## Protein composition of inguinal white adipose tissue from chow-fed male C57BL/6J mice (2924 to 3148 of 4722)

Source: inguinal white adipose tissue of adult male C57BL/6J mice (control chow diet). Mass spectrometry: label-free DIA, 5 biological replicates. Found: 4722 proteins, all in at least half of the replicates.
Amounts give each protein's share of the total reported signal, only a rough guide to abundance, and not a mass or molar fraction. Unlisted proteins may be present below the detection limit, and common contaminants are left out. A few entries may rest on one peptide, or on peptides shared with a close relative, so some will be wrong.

{"gene name": "Hykk", "name": "Hydroxylysine kinase", "abundance (ppm)": 21, "seen in": "5/5"}
{"gene name": "Washc4", "name": "WASH complex subunit 4", "abundance (ppm)": 21, "seen in": "5/5"}
{"gene name": "Cd180", "name": "CD180 antigen", "abundance (ppm)": 21, "seen in": "5/5"}
{"gene name": "Cpne2", "name": "Copine-2", "abundance (ppm)": 21, "seen in": "5/5"}
{"gene name": "Ripk1", "name": "Receptor-interacting serine/threonine-protein kinase 1", "abundance (ppm)": 21, "seen in": "5/5"}
{"gene name": "Dmtn", "name": "Dematin", "abundance (ppm)": 21, "seen in": "5/5"}
{"gene name": "Acsl5", "name": "Long-chain-fatty-acid--CoA ligase 5", "abundance (ppm)": 21, "seen in": "5/5"}
{"gene name": "Trim21", "name": "E3 ubiquitin-protein ligase TRIM21", "abundance (ppm)": 21, "seen in": "5/5"}
{"gene name": "Mindy1", "name": "Ubiquitin carboxyl-terminal hydrolase MINDY-1", "abundance (ppm)": 21, "seen in": "5/5"}
{"gene name": "Itsn2", "name": "Intersectin-2", "abundance (ppm)": 21, "seen in": "5/5"}
{"gene name": "Ppp5c", "name": "Serine/threonine-protein phosphatase 5", "abundance (ppm)": 21, "seen in": "5/5"}
{"gene name": "Hgfac", "name": "Hepatocyte growth factor activator serine protease", "abundance (ppm)": 21, "seen in": "4/5"}
{"gene name": "Ikbip", "name": "Inhibitor of nuclear factor kappa-B kinase-interacting protein", "abundance (ppm)": 21, "seen in": "5/5"}
{"gene name": "Shank3", "name": "SH3 and multiple ankyrin repeat domains protein 3", "abundance (ppm)": 21, "seen in": "5/5"}
{"gene name": "Ccdc93", "name": "Coiled-coil domain-containing protein 93", "abundance (ppm)": 21, "seen in": "5/5"}
{"gene name": "Epn2", "name": "Epsin-2", "abundance (ppm)": 21, "seen in": "5/5"}
{"gene name": "Uaca", "name": "Uveal autoantigen with coiled-coil domains and ankyrin repeats", "abundance (ppm)": 21, "seen in": "5/5"}
{"gene name": "Stx1b", "name": "Syntaxin-1B", "abundance (ppm)": 21, "seen in": "5/5"}
{"gene name": "Pak3", "name": "Serine/threonine-protein kinase PAK 3", "abundance (ppm)": 21, "seen in": "5/5"}
{"gene name": "Dnajb12", "name": "DnaJ homolog subfamily B member 12", "abundance (ppm)": 21, "seen in": "5/5"}
{"gene name": "Slc12a9", "name": "Solute carrier family 12 member 9", "abundance (ppm)": 21, "seen in": "5/5"}
{"gene name": "Aph1a", "name": "Gamma-secretase subunit APH-1A", "abundance (ppm)": 21, "seen in": "5/5"}
{"gene name": "Pdcd5", "name": "Programmed cell death protein 5", "abundance (ppm)": 21, "seen in": "5/5"}
{"gene name": "Yipf4", "name": "Protein YIPF4", "abundance (ppm)": 21, "seen in": "5/5"}
{"gene name": "Timm10", "name": "Mitochondrial import inner membrane translocase subunit Tim10", "abundance (ppm)": 21, "seen in": "4/5"}
{"gene name": "Skap2", "name": "Src kinase-associated phosphoprotein 2", "abundance (ppm)": 21, "seen in": "5/5"}
{"gene name": "Tbc1d1", "name": "TBC1 domain family member 1", "abundance (ppm)": 21, "seen in": "5/5"}
{"gene name": "Spg7", "name": "Mitochondrial inner membrane m-AAA protease component paraplegin", "abundance (ppm)": 21, "seen in": "5/5"}
{"gene name": "Chmp2a", "name": "Charged multivesicular body protein 2a", "abundance (ppm)": 21, "seen in": "5/5"}
{"gene name": "Myef2", "name": "Myelin expression factor 2", "abundance (ppm)": 21, "seen in": "5/5"}
{"gene name": "Epb42", "name": "Protein 4.2", "abundance (ppm)": 21, "seen in": "5/5"}
{"gene name": "Lpgat1", "name": "Acyl-CoA:lysophosphatidylglycerol acyltransferase 1", "abundance (ppm)": 21, "seen in": "5/5"}
{"gene name": "Ebp", "name": "3-beta-hydroxysteroid-Delta(8),Delta(7)-isomerase", "abundance (ppm)": 21, "seen in": "5/5"}
{"gene name": "Armc6", "name": "Armadillo repeat-containing protein 6", "abundance (ppm)": 21, "seen in": "5/5"}
{"gene name": "Ccdc90b", "name": "Coiled-coil domain-containing protein 90B, mitochondrial", "abundance (ppm)": 21, "seen in": "5/5"}
{"gene name": "Cd200", "name": "OX-2 membrane glycoprotein", "abundance (ppm)": 21, "seen in": "5/5"}
{"gene name": "Fam234a", "name": "Protein FAM234A", "abundance (ppm)": 21, "seen in": "5/5"}
{"gene name": "Stk39", "name": "STE20/SPS1-related proline-alanine-rich protein kinase", "abundance (ppm)": 21, "seen in": "5/5"}
{"gene name": "Itm2b", "name": "Integral membrane protein 2B", "abundance (ppm)": 21, "seen in": "5/5"}
{"gene name": "Fam3c", "name": "Protein FAM3C", "abundance (ppm)": 21, "seen in": "5/5"}
{"gene name": "Sipa1", "name": "Signal-induced proliferation-associated protein 1", "abundance (ppm)": 21, "seen in": "5/5"}
{"gene name": "Zfand6", "name": "AN1-type zinc finger protein 6", "abundance (ppm)": 21, "seen in": "5/5"}
{"gene name": "Tfip11", "name": "Tuftelin-interacting protein 11", "abundance (ppm)": 21, "seen in": "5/5"}
{"gene name": "Snta1", "name": "Alpha-1-syntrophin", "abundance (ppm)": 21, "seen in": "5/5"}
{"gene name": "Phkg1", "name": "Phosphorylase b kinase gamma catalytic chain, skeletal muscle/heart isoform", "abundance (ppm)": 21, "seen in": "5/5"}
{"gene name": "Thoc6", "name": "THO complex subunit 6 homolog", "abundance (ppm)": 21, "seen in": "5/5"}
{"gene name": "Plp1", "name": "Myelin proteolipid protein", "abundance (ppm)": 21, "seen in": "5/5"}
{"gene name": "Gucy1a1", "name": "Guanylate cyclase soluble subunit alpha-1", "abundance (ppm)": 21, "seen in": "5/5"}
{"gene name": "Ube2e1/Ube2e3/Ube2e2", "name": "Ubiquitin-conjugating enzyme E2 E1", "abundance (ppm)": 21, "seen in": "5/5"}
{"gene name": "Slc12a7", "name": "Solute carrier family 12 member 7", "abundance (ppm)": 21, "seen in": "5/5"}
{"gene name": "Arrb1", "name": "Beta-arrestin-1", "abundance (ppm)": 21, "seen in": "5/5"}
{"gene name": "Timm21", "name": "Mitochondrial import inner membrane translocase subunit Tim21", "abundance (ppm)": 21, "seen in": "5/5"}
{"gene name": "Itga4", "name": "Integrin alpha-4", "abundance (ppm)": 21, "seen in": "5/5"}
{"gene name": "Cpd", "name": "Carboxypeptidase D", "abundance (ppm)": 21, "seen in": "5/5"}
{"gene name": "Cbx5", "name": "Chromobox protein homolog 5", "abundance (ppm)": 21, "seen in": "5/5"}
{"gene name": "Cdkn1b", "name": "Cyclin-dependent kinase inhibitor 1B", "abundance (ppm)": 21, "seen in": "5/5"}
{"gene name": "P01636", "name": "Ig kappa chain V-V region MOPC 149", "abundance (ppm)": 21, "seen in": "5/5"}
{"gene name": "Ganc", "name": "Neutral alpha-glucosidase C", "abundance (ppm)": 21, "seen in": "5/5"}
{"gene name": "Afg1l", "name": "AFG1-like ATPase", "abundance (ppm)": 21, "seen in": "5/5"}
{"gene name": "Rdh11", "name": "Retinol dehydrogenase 11", "abundance (ppm)": 20, "seen in": "5/5"}
{"gene name": "Impa2", "name": "Inositol monophosphatase 2", "abundance (ppm)": 20, "seen in": "5/5"}
{"gene name": "Mrps2", "name": "Small ribosomal subunit protein uS2m", "abundance (ppm)": 20, "seen in": "5/5"}
{"gene name": "Gnpda2", "name": "Glucosamine-6-phosphate deaminase 2", "abundance (ppm)": 20, "seen in": "5/5"}
{"gene name": "Abcd1", "name": "ATP-binding cassette sub-family D member 1", "abundance (ppm)": 20, "seen in": "5/5"}
{"gene name": "Nt5c2", "name": "Cytosolic purine 5'-nucleotidase", "abundance (ppm)": 20, "seen in": "5/5"}
{"gene name": "Nadk", "name": "NAD kinase", "abundance (ppm)": 20, "seen in": "5/5"}
{"gene name": "Cog8", "name": "Conserved oligomeric Golgi complex subunit 8", "abundance (ppm)": 20, "seen in": "5/5"}
{"gene name": "Pus1", "name": "Pseudouridylate synthase 1 homolog", "abundance (ppm)": 20, "seen in": "5/5"}
{"gene name": "Aqr", "name": "RNA helicase aquarius", "abundance (ppm)": 20, "seen in": "5/5"}
{"gene name": "Sdf2", "name": "Stromal cell-derived factor 2", "abundance (ppm)": 20, "seen in": "5/5"}
{"gene name": "Iqsec1", "name": "IQ motif and SEC7 domain-containing protein 1", "abundance (ppm)": 20, "seen in": "5/5"}
{"gene name": "Surf1", "name": "Surfeit locus protein 1", "abundance (ppm)": 20, "seen in": "5/5"}
{"gene name": "Mpeg1", "name": "Macrophage-expressed gene 1 protein", "abundance (ppm)": 20, "seen in": "5/5"}
{"gene name": "Smpd2", "name": "Sphingomyelin phosphodiesterase 2", "abundance (ppm)": 20, "seen in": "5/5"}
{"gene name": "Elp1", "name": "Elongator complex protein 1", "abundance (ppm)": 20, "seen in": "5/5"}
{"gene name": "Q6PIU9", "name": "Uncharacterized protein FLJ45252 homolog", "abundance (ppm)": 20, "seen in": "5/5"}
{"gene name": "Baz1b", "name": "Tyrosine-protein kinase BAZ1B", "abundance (ppm)": 20, "seen in": "5/5"}
{"gene name": "Atp1b2", "name": "Sodium/potassium-transporting ATPase subunit beta-2", "abundance (ppm)": 20, "seen in": "5/5"}
{"gene name": "Ecpas", "name": "Proteasome adapter and scaffold protein ECM29", "abundance (ppm)": 20, "seen in": "5/5"}
{"gene name": "Nectin1", "name": "Nectin-1", "abundance (ppm)": 20, "seen in": "5/5"}
{"gene name": "Lrrc40", "name": "Leucine-rich repeat-containing protein 40", "abundance (ppm)": 20, "seen in": "5/5"}
{"gene name": "Fchsd2", "name": "F-BAR and double SH3 domains protein 2", "abundance (ppm)": 20, "seen in": "5/5"}
{"gene name": "Polr1c", "name": "DNA-directed RNA polymerases I and III subunit RPAC1", "abundance (ppm)": 20, "seen in": "5/5"}
{"gene name": "Cnn1", "name": "Calponin-1", "abundance (ppm)": 20, "seen in": "4/5"}
{"gene name": "Uprt", "name": "Uracil phosphoribosyltransferase homolog", "abundance (ppm)": 20, "seen in": "5/5"}
{"gene name": "Thbs3", "name": "Thrombospondin-3", "abundance (ppm)": 20, "seen in": "5/5"}
{"gene name": "Trappc5", "name": "Trafficking protein particle complex subunit 5", "abundance (ppm)": 20, "seen in": "4/5"}
{"gene name": "Nup35", "name": "Nucleoporin NUP35", "abundance (ppm)": 20, "seen in": "5/5"}
{"gene name": "Slk", "name": "STE20-like serine/threonine-protein kinase", "abundance (ppm)": 20, "seen in": "5/5"}
{"gene name": "Gfer", "name": "FAD-linked sulfhydryl oxidase ALR", "abundance (ppm)": 20, "seen in": "5/5"}
{"gene name": "Pip4k2b", "name": "Phosphatidylinositol 5-phosphate 4-kinase type-2 beta", "abundance (ppm)": 20, "seen in": "5/5"}
{"gene name": "Kbtbd11", "name": "Kelch repeat and BTB domain-containing protein 11", "abundance (ppm)": 20, "seen in": "5/5"}
{"gene name": "Myl2", "name": "Myosin regulatory light chain 2, ventricular/cardiac muscle isoform", "abundance (ppm)": 20, "seen in": "5/5"}
{"gene name": "Camk2g", "name": "Calcium/calmodulin-dependent protein kinase type II subunit gamma", "abundance (ppm)": 20, "seen in": "5/5"}
{"gene name": "Rnf126", "name": "E3 ubiquitin-protein ligase RNF126", "abundance (ppm)": 20, "seen in": "5/5"}
{"gene name": "Nup107", "name": "Nuclear pore complex protein Nup107", "abundance (ppm)": 20, "seen in": "5/5"}
{"gene name": "Slc29a3", "name": "Equilibrative nucleoside transporter 3", "abundance (ppm)": 20, "seen in": "5/5"}
{"gene name": "Hnrnpll", "name": "Heterogeneous nuclear ribonucleoprotein L-like", "abundance (ppm)": 20, "seen in": "5/5"}
{"gene name": "Prpf4", "name": "U4/U6 small nuclear ribonucleoprotein Prp4", "abundance (ppm)": 20, "seen in": "5/5"}
{"gene name": "Gfm1", "name": "Elongation factor G, mitochondrial", "abundance (ppm)": 20, "seen in": "5/5"}
{"gene name": "Kynu", "name": "Kynureninase", "abundance (ppm)": 20, "seen in": "5/5"}
{"gene name": "Gnb4", "name": "Guanine nucleotide-binding protein subunit beta-4", "abundance (ppm)": 20, "seen in": "5/5"}
{"gene name": "Alyref", "name": "THO complex subunit 4", "abundance (ppm)": 20, "seen in": "5/5"}
{"gene name": "Tab1", "name": "TGF-beta-activated kinase 1 and MAP3K7-binding protein 1", "abundance (ppm)": 20, "seen in": "5/5"}
{"gene name": "Tbc1d22a", "name": "TBC1 domain family member 22A", "abundance (ppm)": 20, "seen in": "4/5"}
{"gene name": "Copz2", "name": "Coatomer subunit zeta-2", "abundance (ppm)": 20, "seen in": "5/5"}
{"gene name": "Arhgap18", "name": "Rho GTPase-activating protein 18", "abundance (ppm)": 20, "seen in": "5/5"}
{"gene name": "Slc9a9", "name": "Sodium/hydrogen exchanger 9", "abundance (ppm)": 20, "seen in": "5/5"}
{"gene name": "L2hgdh", "name": "L-2-hydroxyglutarate dehydrogenase, mitochondrial", "abundance (ppm)": 20, "seen in": "5/5"}
{"gene name": "Stt3b", "name": "Dolichyl-diphosphooligosaccharide--protein glycosyltransferase subunit STT3B", "abundance (ppm)": 20, "seen in": "5/5"}
{"gene name": "Daglb", "name": "Diacylglycerol lipase-beta", "abundance (ppm)": 20, "seen in": "5/5"}
{"gene name": "Vmp1", "name": "Vacuole membrane protein 1", "abundance (ppm)": 20, "seen in": "5/5"}
{"gene name": "Efemp2", "name": "EGF-containing fibulin-like extracellular matrix protein 2", "abundance (ppm)": 20, "seen in": "5/5"}
{"gene name": "Prkca", "name": "Protein kinase C alpha type", "abundance (ppm)": 20, "seen in": "5/5"}
{"gene name": "Derl2", "name": "Derlin-2", "abundance (ppm)": 20, "seen in": "5/5"}
{"gene name": "Rnaset2a/Rnaset2b", "name": "Ribonuclease T2-A", "abundance (ppm)": 20, "seen in": "5/5"}
{"gene name": "Ago1", "name": "Protein argonaute-1", "abundance (ppm)": 20, "seen in": "4/5"}
{"gene name": "Atp11c", "name": "Phospholipid-transporting ATPase 11C", "abundance (ppm)": 20, "seen in": "5/5"}
{"gene name": "Pla2g4a", "name": "Cytosolic phospholipase A2", "abundance (ppm)": 20, "seen in": "5/5"}
{"gene name": "Wdr43", "name": "WD repeat-containing protein 43", "abundance (ppm)": 20, "seen in": "5/5"}
{"gene name": "Cd5", "name": "T-cell surface glycoprotein CD5", "abundance (ppm)": 20, "seen in": "5/5"}
{"gene name": "Slc12a2", "name": "Solute carrier family 12 member 2", "abundance (ppm)": 20, "seen in": "5/5"}
{"gene name": "Sdhd", "name": "Succinate dehydrogenase [ubiquinone] cytochrome b small subunit, mitochondrial", "abundance (ppm)": 20, "seen in": "5/5"}
{"gene name": "Cfap54", "name": "Cilia- and flagella-associated protein 54", "abundance (ppm)": 20, "seen in": "4/5"}
{"gene name": "Adi1", "name": "Acireductone dioxygenase", "abundance (ppm)": 20, "seen in": "5/5"}
{"gene name": "Tmem179b", "name": "Transmembrane protein 179B", "abundance (ppm)": 20, "seen in": "5/5"}
{"gene name": "Coq6", "name": "Ubiquinone biosynthesis monooxygenase COQ6, mitochondrial", "abundance (ppm)": 20, "seen in": "5/5"}
{"gene name": "Rab13", "name": "Ras-related protein Rab-13", "abundance (ppm)": 20, "seen in": "5/5"}
{"gene name": "Cherp", "name": "Calcium homeostasis endoplasmic reticulum protein", "abundance (ppm)": 20, "seen in": "5/5"}
{"gene name": "Metap2", "name": "Methionine aminopeptidase 2", "abundance (ppm)": 20, "seen in": "5/5"}
{"gene name": "Pir", "name": "Pirin", "abundance (ppm)": 19, "seen in": "5/5"}
{"gene name": "Man2a2", "name": "Alpha-mannosidase 2x", "abundance (ppm)": 19, "seen in": "5/5"}
{"gene name": "Bcs1l", "name": "Mitochondrial chaperone BCS1", "abundance (ppm)": 19, "seen in": "5/5"}
{"gene name": "Trim12a", "name": "Tripartite motif-containing protein 12A", "abundance (ppm)": 19, "seen in": "5/5"}
{"gene name": "Tnks1bp1", "name": "182 kDa tankyrase-1-binding protein", "abundance (ppm)": 19, "seen in": "5/5"}
{"gene name": "Armc8", "name": "Armadillo repeat-containing protein 8", "abundance (ppm)": 19, "seen in": "5/5"}
{"gene name": "Fcn1", "name": "Ficolin-1", "abundance (ppm)": 19, "seen in": "5/5"}
{"gene name": "Msh2", "name": "DNA mismatch repair protein Msh2", "abundance (ppm)": 19, "seen in": "5/5"}
{"gene name": "Rer1", "name": "Protein RER1", "abundance (ppm)": 19, "seen in": "5/5"}
{"gene name": "Lmf2", "name": "Lipase maturation factor 2", "abundance (ppm)": 19, "seen in": "5/5"}
{"gene name": "Ube2h", "name": "Ubiquitin-conjugating enzyme E2 H", "abundance (ppm)": 19, "seen in": "4/5"}
{"gene name": "Tprkb", "name": "EKC/KEOPS complex subunit Tprkb", "abundance (ppm)": 19, "seen in": "5/5"}
{"gene name": "Commd1", "name": "COMM domain-containing protein 1", "abundance (ppm)": 19, "seen in": "5/5"}
{"gene name": "Cog7", "name": "Conserved oligomeric Golgi complex subunit 7", "abundance (ppm)": 19, "seen in": "5/5"}
{"gene name": "Tmtc3", "name": "Protein O-mannosyl-transferase TMTC3", "abundance (ppm)": 19, "seen in": "5/5"}
{"gene name": "Osbpl11", "name": "Oxysterol-binding protein-related protein 11", "abundance (ppm)": 19, "seen in": "5/5"}
{"gene name": "Fhl2", "name": "Four and a half LIM domains protein 2", "abundance (ppm)": 19, "seen in": "5/5"}
{"gene name": "Wdr91", "name": "WD repeat-containing protein 91", "abundance (ppm)": 19, "seen in": "5/5"}
{"gene name": "Grwd1", "name": "Glutamate-rich WD repeat-containing protein 1", "abundance (ppm)": 19, "seen in": "5/5"}
{"gene name": "Gnpnat1", "name": "Glucosamine 6-phosphate N-acetyltransferase", "abundance (ppm)": 19, "seen in": "5/5"}
{"gene name": "Stk38", "name": "Serine/threonine-protein kinase 38", "abundance (ppm)": 19, "seen in": "5/5"}
{"gene name": "Htatsf1", "name": "17S U2 SnRNP complex component HTATSF1", "abundance (ppm)": 19, "seen in": "5/5"}
{"gene name": "Tuba8", "name": "Tubulin alpha-8 chain", "abundance (ppm)": 19, "seen in": "5/5"}
{"gene name": "Ilvbl", "name": "2-hydroxyacyl-CoA lyase 2", "abundance (ppm)": 19, "seen in": "5/5"}
{"gene name": "Larp1", "name": "La-related protein 1", "abundance (ppm)": 19, "seen in": "5/5"}
{"gene name": "Tapt1", "name": "Transmembrane anterior posterior transformation protein 1", "abundance (ppm)": 19, "seen in": "5/5"}
{"gene name": "Rab3a", "name": "Ras-related protein Rab-3A", "abundance (ppm)": 19, "seen in": "4/5"}
{"gene name": "Fdx2", "name": "Ferredoxin-2, mitochondrial", "abundance (ppm)": 19, "seen in": "5/5"}
{"gene name": "Hectd1", "name": "E3 ubiquitin-protein ligase HECTD1", "abundance (ppm)": 19, "seen in": "5/5"}
{"gene name": "Lgalsl", "name": "Galectin-related protein", "abundance (ppm)": 19, "seen in": "5/5"}
{"gene name": "Gmpr2", "name": "GMP reductase 2", "abundance (ppm)": 19, "seen in": "5/5"}
{"gene name": "Tmx2", "name": "Thioredoxin-related transmembrane protein 2", "abundance (ppm)": 19, "seen in": "5/5"}
{"gene name": "Mocs2", "name": "Molybdopterin synthase sulfur carrier subunit", "abundance (ppm)": 19, "seen in": "5/5"}
{"gene name": "Triobp", "name": "TRIO and F-actin-binding protein", "abundance (ppm)": 19, "seen in": "5/5"}
{"gene name": "Max", "name": "Protein max", "abundance (ppm)": 19, "seen in": "5/5"}
{"gene name": "Luc7l3", "name": "Luc7-like protein 3", "abundance (ppm)": 19, "seen in": "5/5"}
{"gene name": "Ifit3", "name": "Interferon-induced protein with tetratricopeptide repeats 3", "abundance (ppm)": 19, "seen in": "5/5"}
{"gene name": "Csnk2a2", "name": "Casein kinase II subunit alpha'", "abundance (ppm)": 19, "seen in": "5/5"}
{"gene name": "Armt1", "name": "Damage-control phosphatase ARMT1", "abundance (ppm)": 19, "seen in": "5/5"}
{"gene name": "Ripor1", "name": "Rho family-interacting cell polarization regulator 1", "abundance (ppm)": 19, "seen in": "5/5"}
{"gene name": "Map1a", "name": "Microtubule-associated protein 1A", "abundance (ppm)": 19, "seen in": "5/5"}
{"gene name": "Mtnd4", "name": "NADH-ubiquinone oxidoreductase chain 4", "abundance (ppm)": 19, "seen in": "5/5"}
{"gene name": "Ddx19a", "name": "ATP-dependent RNA helicase DDX19A", "abundance (ppm)": 19, "seen in": "5/5"}
{"gene name": "Mrps28", "name": "Small ribosomal subunit protein bS1m", "abundance (ppm)": 19, "seen in": "5/5"}
{"gene name": "Abr", "name": "Active breakpoint cluster region-related protein", "abundance (ppm)": 19, "seen in": "5/5"}
{"gene name": "Arhgef7", "name": "Rho guanine nucleotide exchange factor 7", "abundance (ppm)": 19, "seen in": "5/5"}
{"gene name": "Dnajb1", "name": "DnaJ homolog subfamily B member 1", "abundance (ppm)": 19, "seen in": "5/5"}
{"gene name": "Ank1", "name": "Ankyrin-1", "abundance (ppm)": 19, "seen in": "5/5"}
{"gene name": "Sparcl1", "name": "SPARC-like protein 1", "abundance (ppm)": 19, "seen in": "5/5"}
{"gene name": "Crip2", "name": "Cysteine-rich protein 2", "abundance (ppm)": 19, "seen in": "5/5"}
{"gene name": "Mapk9", "name": "Mitogen-activated protein kinase 9", "abundance (ppm)": 19, "seen in": "5/5"}
{"gene name": "Abcg2", "name": "Broad substrate specificity ATP-binding cassette transporter ABCG2", "abundance (ppm)": 19, "seen in": "4/5"}
{"gene name": "Sec16a", "name": "Protein transport protein Sec16A", "abundance (ppm)": 19, "seen in": "5/5"}
{"gene name": "Bdh1", "name": "D-beta-hydroxybutyrate dehydrogenase, mitochondrial", "abundance (ppm)": 19, "seen in": "5/5"}
{"gene name": "Ppp2r5c", "name": "Serine/threonine-protein phosphatase 2A 56 kDa regulatory subunit gamma isoform", "abundance (ppm)": 19, "seen in": "5/5"}
{"gene name": "Wipf1", "name": "WAS/WASL-interacting protein family member 1", "abundance (ppm)": 19, "seen in": "5/5"}
{"gene name": "Amacr", "name": "Alpha-methylacyl-CoA racemase", "abundance (ppm)": 19, "seen in": "5/5"}
{"gene name": "Vps18", "name": "Vacuolar protein sorting-associated protein 18 homolog", "abundance (ppm)": 19, "seen in": "5/5"}
{"gene name": "Cog5", "name": "Conserved oligomeric Golgi complex subunit 5", "abundance (ppm)": 19, "seen in": "5/5"}
{"gene name": "Fam114a1", "name": "Protein Noxp20", "abundance (ppm)": 19, "seen in": "5/5"}
{"gene name": "Golga3", "name": "Golgin subfamily A member 3", "abundance (ppm)": 19, "seen in": "5/5"}
{"gene name": "Csnk1a1", "name": "Casein kinase I isoform alpha", "abundance (ppm)": 19, "seen in": "5/5"}
{"gene name": "Cox5a", "name": "Cytochrome c oxidase subunit 5A, mitochondrial", "abundance (ppm)": 19, "seen in": "5/5"}
{"gene name": "Tbcd", "name": "Tubulin-specific chaperone D", "abundance (ppm)": 19, "seen in": "5/5"}
{"gene name": "Pik3ap1", "name": "Phosphoinositide 3-kinase adapter protein 1", "abundance (ppm)": 19, "seen in": "5/5"}
{"gene name": "Trmt2a", "name": "tRNA (uracil-5-)-methyltransferase homolog A", "abundance (ppm)": 19, "seen in": "4/5"}
{"gene name": "Cul4b", "name": "Cullin-4B", "abundance (ppm)": 19, "seen in": "5/5"}
{"gene name": "Mme", "name": "Neprilysin", "abundance (ppm)": 19, "seen in": "5/5"}
{"gene name": "Wnk1", "name": "Serine/threonine-protein kinase WNK1", "abundance (ppm)": 19, "seen in": "5/5"}
{"gene name": "Gpx8", "name": "Probable glutathione peroxidase 8", "abundance (ppm)": 19, "seen in": "5/5"}
{"gene name": "Akap1", "name": "A-kinase anchor protein 1, mitochondrial", "abundance (ppm)": 19, "seen in": "5/5"}
{"gene name": "Myo6", "name": "Unconventional myosin-VI", "abundance (ppm)": 19, "seen in": "5/5"}
{"gene name": "Rad50", "name": "DNA repair protein RAD50", "abundance (ppm)": 18, "seen in": "5/5"}
{"gene name": "Thumpd1", "name": "THUMP domain-containing protein 1", "abundance (ppm)": 18, "seen in": "5/5"}
{"gene name": "Wdfy2", "name": "WD repeat and FYVE domain-containing protein 2", "abundance (ppm)": 18, "seen in": "5/5"}
{"gene name": "Osbp", "name": "Oxysterol-binding protein 1", "abundance (ppm)": 18, "seen in": "5/5"}
{"gene name": "Sel1l", "name": "Protein sel-1 homolog 1", "abundance (ppm)": 18, "seen in": "5/5"}
{"gene name": "Clic5", "name": "Chloride intracellular channel protein 5", "abundance (ppm)": 18, "seen in": "5/5"}
{"gene name": "Obscn", "name": "Obscurin", "abundance (ppm)": 18, "seen in": "4/5"}
{"gene name": "Mxra8", "name": "Matrix remodeling-associated protein 8", "abundance (ppm)": 18, "seen in": "4/5"}
{"gene name": "Usp8", "name": "Ubiquitin carboxyl-terminal hydrolase 8", "abundance (ppm)": 18, "seen in": "5/5"}
{"gene name": "Sec11c", "name": "Signal peptidase complex catalytic subunit SEC11C", "abundance (ppm)": 18, "seen in": "5/5"}
{"gene name": "Miga2", "name": "Mitoguardin 2", "abundance (ppm)": 18, "seen in": "4/5"}
{"gene name": "Ric8a", "name": "Chaperone Ric-8A", "abundance (ppm)": 18, "seen in": "5/5"}
{"gene name": "Slc43a3", "name": "Equilibrative nucleobase transporter 1", "abundance (ppm)": 18, "seen in": "5/5"}
{"gene name": "Syne3", "name": "Nesprin-3", "abundance (ppm)": 18, "seen in": "5/5"}
{"gene name": "Nup160", "name": "Nuclear pore complex protein Nup160", "abundance (ppm)": 18, "seen in": "5/5"}
{"gene name": "Shtn1", "name": "Shootin-1", "abundance (ppm)": 18, "seen in": "5/5"}
{"gene name": "Limd1", "name": "LIM domain-containing protein 1", "abundance (ppm)": 18, "seen in": "5/5"}
{"gene name": "Taf9b/Taf9", "name": "Transcription initiation factor TFIID subunit 9B", "abundance (ppm)": 18, "seen in": "5/5"}
{"gene name": "Scrib", "name": "Protein scribble homolog", "abundance (ppm)": 18, "seen in": "5/5"}
{"gene name": "Psip1", "name": "PC4 and SFRS1-interacting protein", "abundance (ppm)": 18, "seen in": "5/5"}
{"gene name": "Dock9", "name": "Dedicator of cytokinesis protein 9", "abundance (ppm)": 18, "seen in": "5/5"}
{"gene name": "Kgd4", "name": "Alpha-ketoglutarate dehydrogenase component 4", "abundance (ppm)": 18, "seen in": "4/5"}
{"gene name": "Mta3", "name": "Metastasis-associated protein MTA3", "abundance (ppm)": 18, "seen in": "5/5"}